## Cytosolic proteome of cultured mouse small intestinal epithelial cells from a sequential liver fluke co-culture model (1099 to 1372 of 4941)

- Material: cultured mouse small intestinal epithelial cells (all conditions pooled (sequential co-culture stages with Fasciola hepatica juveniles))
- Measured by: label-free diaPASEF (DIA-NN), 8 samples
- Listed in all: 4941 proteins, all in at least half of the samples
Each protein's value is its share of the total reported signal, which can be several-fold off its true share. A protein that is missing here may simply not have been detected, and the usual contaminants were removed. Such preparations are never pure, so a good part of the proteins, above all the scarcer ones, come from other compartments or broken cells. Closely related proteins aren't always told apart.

rank	gene name	description	share (ppm)
1099	Dazap1	DAZ-associated protein 1	140
1100	Ckap4	Cytoskeleton-associated protein 4	140
1101	Ptpn11	Tyrosine-protein phosphatase non-receptor type 11	140
1102	Mob4	MOB-like protein phocein	140
1103	Esam	Endothelial cell-selective adhesion molecule	140
1104	Ppm1f	Protein phosphatase 1F	140
1105	RTRAF	RNA transcription, translation and transport factor protein	140
1106	Yap1	Transcriptional coactivator YAP1	140
1107	Ilk	Scaffold protein ILK	140
1108	Ubap2l	Ubiquitin-associated protein 2-like	140
1109	Creld2	Protein disulfide isomerase Creld2	140
1110	Tiprl	TIP41-like protein	140
1111	Fah	Fumarylacetoacetase	140
1112	Asah1	Acid ceramidase	140
1113	H1-4	Histone H1.4	140
1114	Dab2	Disabled homolog 2	140
1115	Hnrnpul2	Heterogeneous nuclear ribonucleoprotein U-like protein 2	140
1116	Ranbp2	E3 SUMO-protein ligase RanBP2	140
1117	Fabp4	Fatty acid-binding protein, adipocyte	140
1118	Ppme1	Protein phosphatase methylesterase 1	140
1119	Sf3b1	Splicing factor 3B subunit 1	140
1120	Ppp3ca	Protein phosphatase 3 catalytic subunit alpha	140
1121	Vps26b	Vacuolar protein sorting-associated protein 26B	140
1122	Nudt5	ADP-sugar pyrophosphatase	140
1123	Cdk16/Cdk17	Cyclin-dependent kinase 16	140
1124	Rwdd1	RWD domain-containing protein 1	140
1125	Arpp19	cAMP-regulated phosphoprotein 19	140
1126	Cyb5a	Cytochrome b5	140
1127	Uap1	UDP-N-acetylhexosamine pyrophosphorylase	140
1128	Ppp3r1	Calcineurin subunit B type 1	140
1129	Naglu	Alpha-N-acetylglucosaminidase	140
1130	Hip1	Huntingtin-interacting protein 1	140
1131	Ube3c	Ubiquitin-protein ligase E3C	140
1132	Ugp2	UTP--glucose-1-phosphate uridylyltransferase	140
1133	Sf1	Splicing factor 1	140
1134	Ppp2ca	Serine/threonine-protein phosphatase 2A catalytic subunit alpha isoform	140
1135	Cbr3	Carbonyl reductase [NADPH] 3	140
1136	Exosc5	Exosome complex component RRP46	140
1137	Stat1	Signal transducer and activator of transcription 1	140
1138	Gsk3b	Glycogen synthase kinase-3 beta	140
1139	Bcat2	Branched-chain-amino-acid aminotransferase, mitochondrial	140
1140	Por	NADPH--cytochrome P450 reductase	140
1141	Ppil1	Peptidyl-prolyl cis-trans isomerase-like 1	140
1142	Smc3	Structural maintenance of chromosomes protein 3	140
1143	Atp5po	ATP synthase peripheral stalk subunit OSCP, mitochondrial	140
1144	Amdhd2	N-acetylglucosamine-6-phosphate deacetylase	140
1145	Hnrnpa0	Heterogeneous nuclear ribonucleoprotein A0	140
1146	Tes	Testin	140
1147	Vac14	Protein VAC14 homolog	140
1148	Rigi	Antiviral innate immune response receptor RIG-I	140
1149	Scp2	Sterol carrier protein 2	140
1150	Crip2	Cysteine-rich protein 2	140
1151	Dlat	Dihydrolipoyllysine-residue acetyltransferase component of pyruvate dehydrogenase complex, mitochondrial	140
1152	Tomm34	Mitochondrial import receptor subunit TOM34	140
1153	Sap18	Histone deacetylase complex subunit SAP18	140
1154	Plvap	Plasmalemma vesicle-associated protein	140
1155	Atxn2l	Ataxin-2-like protein	140
1156	Atp1a1	Sodium/potassium-transporting ATPase subunit alpha-1	130
1157	Mcts1	Malignant T-cell-amplified sequence 1	130
1158	Pes1	Pescadillo homolog	130
1159	Ccs	Copper chaperone for superoxide dismutase	130
1160	Prpf8	Pre-mRNA-processing-splicing factor 8	130
1161	Dr1	Protein Dr1	130
1162	Ddx42	ATP-dependent RNA helicase DDX42	130
1163	Hsd17b12	Very-long-chain 3-oxoacyl-CoA reductase	130
1164	Eif2b5	Translation initiation factor eIF2B subunit epsilon	130
1165	Pbdc1	Protein PBDC1	130
1166	Pmpca	Mitochondrial-processing peptidase subunit alpha	130
1167	Rab14	Ras-related protein Rab-14	130
1168	Serpinb6b	NK13	130
1169	Luc7l2	Putative RNA-binding protein Luc7-like 2	130
1170	Crkl	Crk-like protein	130
1171	Igf2bp2	Insulin-like growth factor 2 mRNA-binding protein 2	130
1172	Fam162a	Protein FAM162A	130
1173	Pfdn5	Prefoldin subunit 5	130
1174	Vdac1	Non-selective voltage-gated ion channel VDAC1	130
1175	Atp5f1c	ATP synthase subunit gamma	130
1176	Tsg101	Tumor susceptibility gene 101 protein	130
1177	Stn1	CST complex subunit STN1	130
1178	Phb1	Prohibitin 1	130
1179	Hcls1	Hematopoietic lineage cell-specific protein	130
1180	Ppp4c	Serine/threonine-protein phosphatase 4 catalytic subunit	130
1181	Naa50	N-alpha-acetyltransferase 50	130
1182	Spag9	C-Jun-amino-terminal kinase-interacting protein 4	130
1183	FAM120A	Constitutive coactivator of PPAR-gamma-like protein 1	130
1184	Srp54	Signal recognition particle subunit SRP54	130
1185	Hspa14	Heat shock 70 kDa protein 14	130
1186	Parp1	Poly [ADP-ribose] polymerase 1	130
1187	Ybx3	Y-box-binding protein 3	130
1188	Dek	Protein DEK	130
1189	Rbck1	RanBP-type and C3HC4-type zinc finger-containing protein 1	130
1190	Pfkm	ATP-dependent 6-phosphofructokinase, muscle type	130
1191	Ampd2	AMP deaminase 2	130
1192	Usp7	Ubiquitin carboxyl-terminal hydrolase 7	130
1193	Rnf213	E3 ubiquitin-protein ligase RNF213	130
1194	Prdx4	Peroxiredoxin-4	130
1195	Rras	Ras-related protein R-Ras	130
1196	Eml4	Echinoderm microtubule-associated protein-like 4	130
1197	Psmb8	Proteasome subunit beta type-8	130
1198	U2af1	Splicing factor U2AF 35 kDa subunit	130
1199	Ncapd2	Condensin complex subunit 1	130
1200	Snx6	Sorting nexin-6	130
1201	Rrbp1	Ribosome-binding protein 1	130
1202	Bst2	Bone marrow stromal antigen 2	130
1203	Ppih	Peptidyl-prolyl cis-trans isomerase H	130
1204	Bin1	Myc box-dependent-interacting protein 1	130
1205	Pepd	Xaa-Pro dipeptidase	130
1206	Flii	Protein flightless-1 homolog	130
1207	Hgs	Hepatocyte growth factor-regulated tyrosine kinase substrate	130
1208	Hspa12a/Hspa12b	Heat shock 70 kDa protein 12A	130
1209	Ado	2-aminoethanethiol dioxygenase	130
1210	Chrac1	Chromatin accessibility complex protein 1	130
1211	Ppp2r5d	Serine/threonine-protein phosphatase 2A 56 kDa regulatory subunit	130
1212	Pafah1b3	Platelet-activating factor acetylhydrolase IB subunit alpha1	130
1213	Faf1	FAS-associated factor 1	130
1214	Polr2e	DNA-directed RNA polymerases I, II, and III subunit RPABC1	130
1215	Khdrbs1	KH domain-containing, RNA-binding, signal transduction-associated protein 1	130
1216	Pdcl3	Phosducin-like protein 3	130
1217	Elp1	Elongator complex protein 1	130
1218	Cda	Cytidine deaminase	130
1219	Rfk	Riboflavin kinase	130
1220	Slc3a2	Amino acid transporter heavy chain SLC3A2	130
1221	Rbmx	RNA-binding motif protein, X chromosome	130
1222	Cluh	Clustered mitochondria protein homolog	120
1223	Arl8a/Arl8b	ADP-ribosylation factor-like protein 8A	120
1224	Nucb1	Nucleobindin-1	120
1225	Mcam	Cell surface glycoprotein MUC18	120
1226	Git1	ARF GTPase-activating protein GIT1	120
1227	Nucb2	Nucleobindin-2	120
1228	Snrpf	Small nuclear ribonucleoprotein F	120
1229	Smc4	Structural maintenance of chromosomes protein 4	120
1230	Atp5pb	ATP synthase peripheral stalk subunit b, mitochondrial	120
1231	Sf3a1	Splicing factor 3A subunit 1	120
1232	Rragb/Rraga	Ras-related GTP-binding protein B	120
1233	Ddx23	Probable ATP-dependent RNA helicase DDX23	120
1234	Arf6	ADP-ribosylation factor 6	120
1235	Mapk12	Mitogen-activated protein kinase 12	120
1236	Ostf1	Osteoclast-stimulating factor 1	120
1237	Erp44	Endoplasmic reticulum resident protein 44	120
1238	Dut	Deoxyuridine 5'-triphosphate nucleotidohydrolase	120
1239	Hebp1	Heme-binding protein 1	120
1240	Afg2a	ATPase family gene 2 protein homolog A	120
1241	Eftud2	116 kDa U5 small nuclear ribonucleoprotein component	120
1242	Pald1	Paladin	120
1243	Thoc7	THO complex subunit 7 homolog	120
1244	Tmed10	Transmembrane emp24 domain-containing protein 10	120
1245	Dnm2	Dynamin-2	120
1246	Kpna4	Importin subunit alpha-3	120
1247	Ubqln1	Ubiquilin-1	120
1248	Kif2a	Kinesin-like protein KIF2A	120
1249	Hspbp1	Hsp70-binding protein 1	120
1250	Rad23a	UV excision repair protein RAD23 homolog A	120
1251	Chmp4b	Charged multivesicular body protein 4b	120
1252	Ptpn12	Tyrosine-protein phosphatase non-receptor type 12	120
1253	Pla2g4a	Cytosolic phospholipase A2	120
1254	Actl6a	Actin-like protein 6A	120
1255	Plin3	Perilipin-3	120
1256	Cyrib	CYFIP-related Rac1 interactor B	120
1257	Arhgef1	Rho guanine nucleotide exchange factor 1	120
1258	Lgals9	Galectin-9	120
1259	Gopc	Golgi-associated PDZ and coiled-coil motif-containing protein	120
1260	Eea1	Early endosome antigen 1	120
1261	Ssr1	Translocon-associated protein subunit alpha	120
1262	Ogt	UDP-N-acetylglucosamine--peptide N-acetylglucosaminyltransferase 110 kDa subunit	120
1263	Pxn	Paxillin	120
1264	H6pd	GDH/6PGL endoplasmic bifunctional protein	120
1265	Ilf3	Interleukin enhancer-binding factor 3	120
1266	Macroh2a2/Macroh2a1	Core histone macro-H2A.2	120
1267	Capn1	Calpain-1 catalytic subunit	120
1268	Cox6c	Cytochrome c oxidase subunit 6C	120
1269	Apeh	Acylamino-acid-releasing enzyme	120
1270	Arhgef7	Rho guanine nucleotide exchange factor 7	120
1271	4931406C07Rik	RIKEN cDNA 4931406C07 gene	120
1272	Srp72	Signal recognition particle subunit SRP72	120
1273	Arpin	Arpin	120
1274	Qki	KH domain-containing RNA-binding protein QKI	120
1275	Cnpy4	Protein canopy homolog 4	120
1276	Uba6	Ubiquitin-like modifier-activating enzyme 6	120
1277	Mark2	Serine/threonine-protein kinase MARK2	120
1278	Mapk9	Mitogen-activated protein kinase 9	120
1279	Tbcb	Tubulin-folding cofactor B	120
1280	Cpsf3	Cleavage and polyadenylation specificity factor subunit 3	120
1281	Sec22b	Vesicle-trafficking protein SEC22b	120
1282	Gtf2i	General transcription factor II-I	120
1283	Myef2	Myelin expression factor 2	120
1284	Cyfip1	Cytoplasmic FMR1-interacting protein 1	120
1285	Sucla2	Succinate--CoA ligase [ADP-forming] subunit beta, mitochondrial	120
1286	Csnk2a2	Casein kinase II subunit alpha'	120
1287	Ap2a2	AP-2 complex subunit alpha-2	120
1288	Galm	Galactose mutarotase	120
1289	Nagk	N-acetyl-D-glucosamine kinase	120
1290	Acads	Short-chain specific acyl-CoA dehydrogenase, mitochondrial	120
1291	Bst1	ADP-ribosyl cyclase/cyclic ADP-ribose hydrolase 2	120
1292	Tom1l2	TOM1-like protein 2	120
1293	Rnps1	RNA-binding protein with serine-rich domain 1	120
1294	Trnt1	CCA tRNA nucleotidyltransferase 1, mitochondrial	120
1295	Pak1	Serine/threonine-protein kinase PAK 1	120
1296	Ddah1	N(G),N(G)-dimethylarginine dimethylaminohydrolase 1	120
1297	Nhlrc3	NHL repeat-containing protein 3	120
1298	Nudt21	Cleavage and polyadenylation specificity factor subunit 5	120
1299	Snx12	Sorting nexin-12	120
1300	Ptbp1	Polypyrimidine tract-binding protein 1	120
1301	Acat1	Acetyl-CoA acetyltransferase, mitochondrial	120
1302	Htra2	Serine protease HTRA2, mitochondrial	120
1303	Hk2	Hexokinase-2	120
1304	Get4	Golgi to ER traffic protein 4 homolog	120
1305	Gss	Glutathione synthetase	120
1306	Gsdmd	Gasdermin-D	120
1307	Pdlim7	PDZ and LIM domain protein 7	110
1308	Fam91a1	Protein FAM91A1	110
1309	Ctnnb1	Catenin beta-1	110
1310	Nedd8	Ubiquitin-like protein NEDD8	110
1311	Gla	Alpha-galactosidase A	110
1312	Gar1	H/ACA ribonucleoprotein complex subunit 1	110
1313	Chmp2a	Charged multivesicular body protein 2a	110
1314	Ace	Angiotensin-converting enzyme	110
1315	Chordc1	Cysteine and histidine-rich domain-containing protein 1	110
1316	Ppt1	Palmitoyl-protein thioesterase 1	110
1317	Sec23ip	SEC23-interacting protein	110
1318	Pdha1	Pyruvate dehydrogenase E1 component subunit alpha, somatic form, mitochondrial	110
1319	Atxn10	Ataxin-10	110
1320	Rprd1b	Regulation of nuclear pre-mRNA domain-containing protein 1B	110
1321	Hadha	Trifunctional enzyme subunit alpha, mitochondrial	110
1322	Tubb2b	Tubulin beta-2B chain	110
1323	Pycr3	Pyrroline-5-carboxylate reductase 3	110
1324	Galk2	N-acetylgalactosamine kinase	110
1325	Elp3	Elongator complex protein 3	110
1326	Dync1li2	Cytoplasmic dynein 1 light intermediate chain 2	110
1327	Prpf31	U4/U6 small nuclear ribonucleoprotein Prp31	110
1328	Ctbp2	C-terminal-binding protein 2	110
1329	Fermt2	Fermitin family homolog 2	110
1330	Ptpa	Serine/threonine-protein phosphatase 2A activator	110
1331	Mov10	Putative helicase MOV-10	110
1332	Ivd	Isovaleryl-CoA dehydrogenase, mitochondrial	110
1333	Hmox1	Heme oxygenase 1	110
1334	Nup50	Nuclear pore complex protein Nup50	110
1335	Ddt	D-dopachrome decarboxylase	110
1336	Tbcd	Tubulin-specific chaperone D	110
1337	Dnajc7	DnaJ homolog subfamily C member 7	110
1338	Cstf2	Cleavage stimulation factor subunit 2	110
1339	Vps4b	Vacuolar protein sorting-associated protein 4B	110
1340	Ppp2r5c	Serine/threonine-protein phosphatase 2A 56 kDa regulatory subunit gamma isoform	110
1341	Acin1	Apoptotic chromatin condensation inducer in the nucleus	110
1342	Serpinb9	Leukocyte elastase inhibitor	110
1343	Tyms	Thymidylate synthase	110
1344	Atp5mf	ATP synthase F(0) complex subunit f, mitochondrial	110
1345	Copg2	Coatomer subunit gamma-2	110
1346	Drap1	Dr1-associated corepressor	110
1347	Ubtf	Nucleolar transcription factor 1	110
1348	Itga6	Integrin alpha-6	110
1349	Snrpb2	U2 small nuclear ribonucleoprotein B''	110
1350	Rabggtb	Geranylgeranyl transferase type-2 subunit beta	110
1351	Add1	Alpha-adducin	110
1352	Enah	Protein enabled homolog	110
1353	Ube3a	Ubiquitin-protein ligase E3A	110
1354	Cfdp1	Craniofacial development protein 1	110
1355	Gnl1	Guanine nucleotide-binding protein-like 1	110
1356	Mdp1	Magnesium-dependent phosphatase 1	110
1357	Ddx46	Probable ATP-dependent RNA helicase DDX46	110
1358	Minpp1	Multiple inositol polyphosphate phosphatase 1	110
1359	Pygb	Glycogen phosphorylase, brain form	110
1360	Ppp5c	Serine/threonine-protein phosphatase 5	110
1361	Lman2	Vesicular integral-membrane protein VIP36	110
1362	Sec24c	SEC24 homolog C, COPII coat complex component	110
1363	Plod3	Multifunctional procollagen lysine hydroxylase and glycosyltransferase LH3	110
1364	Aldh18a1	Delta-1-pyrroline-5-carboxylate synthase	110
1365	Tns1	Tensin-1	110
1366	RtcA	RNA 3'-terminal phosphate cyclase	110
1367	Srp9	Signal recognition particle 9 kDa protein	110
1368	Rras2	Ras-related protein R-Ras2	110
1369	Nes	Nestin	110
1370	Ppp2r1b	Serine/threonine-protein phosphatase 2A 65 kDa regulatory subunit A beta isoform	110
1371	P4ha2	Prolyl 4-hydroxylase subunit alpha-2	110
1372	Srsf9	Serine/arginine-rich splicing factor 9	110